## Proximity labelling around the apical methyltransferase PCKMT in Toxoplasma gondii RH tachyzoites

Toxoplasma gondii tachyzoites expressing the lysine methyltransferase PCKMT fused to the biotin ligase TurboID were given biotin for 6 h. Biotinylated proteins were then captured on streptavidin beads, and untagged parental parasites treated the same way served as the control. TurboID tags proteins within a few nanometres of the bait, so enriched proteins are candidate neighbours or interactors, not confirmed substrates. PCKMT sits at the preconoidal rings at the parasite apex and is needed to anchor the actin nucleator formin FRM1 there, which drives conoid extrusion and the start of gliding motility.

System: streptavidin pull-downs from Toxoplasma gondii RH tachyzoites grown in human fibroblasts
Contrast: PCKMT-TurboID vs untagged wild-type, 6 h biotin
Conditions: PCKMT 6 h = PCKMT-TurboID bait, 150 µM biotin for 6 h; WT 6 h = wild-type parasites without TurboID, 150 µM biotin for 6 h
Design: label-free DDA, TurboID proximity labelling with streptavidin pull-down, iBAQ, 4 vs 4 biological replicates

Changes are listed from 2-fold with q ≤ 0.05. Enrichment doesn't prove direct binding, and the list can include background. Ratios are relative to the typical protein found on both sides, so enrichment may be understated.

Of 1046 proteins tested, 35 were enriched.

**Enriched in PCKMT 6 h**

| gene name | accession | protein | fold change | same direction in |
| --- | --- | --- | --- | --- |
| TGME49_244380 | S8GPP8 | Cactin | 460x | 4/4 |
| TGME49_269410 | S8EY60 | STEEP1 domain-containing protein | 91x | 4/4 |
| TGME49_212780 | S8F8U1 | Protein phosphatase 1, regulatory (Inhibitor) subunit b | 68x | 4/4 |
| TGME49_293480 | A0A125YLI8 | Molybdopterin adenylyltransferase | 60x | 4/4 |
| TGME49_284620 | S8FB83 | Uncharacterized protein | 39x | 4/4 |
| TGME49_292170 | S8F0I2 | Histone lysine methyltransferase, SET, putative | 36x | 4/4 |
| TGME49_232340 | S8F5Y7 | Protein phosphatase 2C domain-containing protein | 33x | 4/4 |
| TGME49_238170 | A0A125YZ20 | DEAD/DEAH box helicase domain-containing protein | 24x | 4/4 |
| TGME49_293180 | A0A125YZM4 | NADP-specific glutamate dehydrogenase | 23x | 4/4 |
| TGME49_268950 | S8G965 | HTH La-type RNA-binding domain-containing protein | 23x | 4/4 |
| AP2XII1 | S8EQW3 | AP2 domain transcription factor AP2XII-1 | 22x | 4/4 |
| TGME49_294360 | A0A125YRG5 | Ubiquitin specific protease 39 isoform 2, putative | 19x | 4/4 |
| TGME49_245560 | S8G005 | GATA zinc finger domain-containing protein | 17x | 4/4 |
| TGME49_274160 | S8F5F5 | Myosin heavy chain | 15x | 3/3 |
| TGME49_213610 | S8F907 | Transmembrane protein | 13x | 4/4 |
| TGME49_312630 | S8ERI9 | Anonymous antigen-1, putative | 12x | 4/4 |
| TGME49_211850 | A0A125YRD9 | Uncharacterized protein | 12x | 3/3 |
| TGME49_214090 | S8EZH5 | Signal peptidase | 9.1x | 4/4 |
| TGME49_219070 | S8EN17 | Cyclic nucleotide-binding domain-containing protein | 8.9x | 4/4 |
| FRM1 | S8F5G6 | Formin FRM1 | 8.3x | 4/4 |
| TGME49_244840 | A0A125YMX5 | Zinc knuckle domain-containing protein | 8x | 4/4 |
| TGME49_216080 | A0A125YQK8 | Apical complex lysine methyltransferase | 8x | 4/4 |

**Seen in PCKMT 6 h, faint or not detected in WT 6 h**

| gene | accession | description | replicates detected |
| --- | --- | --- | --- |
| CEN2 | A0A125YZN2 | Centrin-2 | 4/4 |
| AP2XI3 | S8ERW4 | AP2 domain transcription factor AP2XI-3 | 4/4 |
| TGME49_268570 | S8GIG3 | Zinc finger (CCCH type) motif-containing protein | 4/4 |
| TGME49_272400 | A0A125YJS8 | Casein kinase II subunit beta | 4/4 |
| TGME49_286530 | S8GGP9 | Transmembrane protein | 4/4 |
| TGME49_297810 | A0A125YGW7 | DNA helicase | 4/4 |
| TGME49_289510 | S8G895 | H/ACA ribonucleoprotein complex non-core subunit NAF1 | 4/4 |
| TGME49_232550 | A0A125YI65 | Conserved oligomeric Golgi complex subunit 7 | 4/4 |
| TGME49_233680 | A0A125YI33 | Nuclear movement family protein | 4/4 |
| TGME49_286190 | S8GR40 | Transmembrane protein | 4/4 |
| TGME49_215230 | S8EST1 | RNA recognition motif-containing protein | 4/4 |
| TGME49_224070 | S8EU33 | BAR domain-containing protein | 4/4 |
| TGME49_212140 | S8F060 | Protein kinase domain-containing protein | 4/4 |

The formin FRM1, the second apical methyltransferase AKMT and centrin-2, a protein found at the parasite apex, are all enriched, which fits PCKMT's apical position. Many nuclear and RNA-binding proteins are also enriched, including cactin, AP2 transcription factors and helicases. These may reflect labelling elsewhere in the cell or general TurboID background rather than true apical neighbours.